Cricetulus griseus Nedd8 Ubiquitin-like protein NEDD8 [G3HDD4]

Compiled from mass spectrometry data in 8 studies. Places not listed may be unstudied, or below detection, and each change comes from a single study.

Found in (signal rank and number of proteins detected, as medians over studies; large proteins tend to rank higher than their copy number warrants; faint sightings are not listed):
* CHO cells  #480 of 1100 (1 study)
* CHO-K1 cells  #680 of 1800 (4 studies, 250 to 1800)
* CHO-K1GS cells  #2700 of 4700 (1 study)

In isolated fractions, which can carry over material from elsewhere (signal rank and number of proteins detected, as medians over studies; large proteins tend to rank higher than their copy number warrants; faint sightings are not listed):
* CHO cells, culture medium  #290 of 1400 (1 study)
* CHO cells, subcellular fractions pooled  #960 of 4600 (1 study)